## PG 38:2

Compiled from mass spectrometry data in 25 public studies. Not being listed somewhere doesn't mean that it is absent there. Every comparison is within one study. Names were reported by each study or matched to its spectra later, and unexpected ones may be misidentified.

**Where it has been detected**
  liver (Mus musculus) [4 studies]
  Huh-7 Lok cells (Homo sapiens) [2 studies]
  heart (Mus musculus) [2 studies]
  Huh7 cells (Homo sapiens) [1 study]
  subcutaneous adipose tissue (Homo sapiens) [1 study]
  GSC 8-11 cells (Homo sapiens) [1 study]
  BT-549 cells (Homo sapiens) [1 study]
  prostate (Homo sapiens) [1 study]
  brain organoids (Homo sapiens) [1 study]
  feces (Mus musculus) [1 study]
  kidney (Mus musculus) [1 study]
  blood plasma (Mus musculus) [1 study]
  retina (Mus musculus) [1 study]
  dorsal root ganglion (Mus musculus) [1 study]
  sciatic nerve (Mus musculus) [1 study]
  epididymal adipose tissue (Mus musculus) [1 study]
  cerebral cortex (Mus musculus) [1 study]
  skeletal muscle (Mus musculus) [1 study]
  RAW264.7 cells (Mus musculus) [1 study]
  CH12 cells (Mus musculus) [1 study]
  Neuro2A cells (Mus musculus) [1 study]
  distal colon (Rattus norvegicus) [1 study]
  colon (Rattus norvegicus) [1 study]
  intestinal neoplasm (Rattus norvegicus) [1 study]
  cultured cells (Sinorhizobium meliloti) [1 study]

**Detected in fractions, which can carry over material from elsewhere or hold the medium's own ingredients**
  RAW264.7 cells, dense microsomes (Mus musculus) [1 study]
  RAW264.7 cells, mitochondria (Mus musculus) [1 study]
  RAW264.7 cells, nucleus (Mus musculus) [1 study]
  RAW264.7 cells, plasma membrane (Mus musculus) [1 study]
  gastrocnemius muscle, mitochondria (Rattus norvegicus) [1 study]

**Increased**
  PTEN and TP53 knockout vs wild type, both 1 month old — human iPSC-derived brain organoids — 2-fold (n=5)
  aged (112 weeks) vs young (8 weeks) — cerebral cortex of male C57BL/6J mice — 1.9-fold (n=5)
  CHCHD10 S55L mutant vs wild type, both on control diet — heart of 75-day-old mice — 3.8-fold (n=8)
  aged (112 weeks) vs young (8 weeks) — liver of male C57BL/6J mice — 2.4-fold (n=5)
  high cholesterol/high fat diet vs normal diet, both Ldlr knockout — thioglycollate-elicited peritoneal macrophages of male mice — 3.6-fold (n=9)
  Ldlr knockout vs wild type, both on high cholesterol/high fat diet — thioglycollate-elicited peritoneal macrophages of male mice — 1.6-fold (n=9)

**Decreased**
  fish oil vs no fish oil, with tumor — distal colon of rats — 2.9-fold (n=3)
  high fat diet vs control diet, in CHCHD10 S55L heterozygous mice — heart of 75-day-old mice — 1.6-fold (n=8)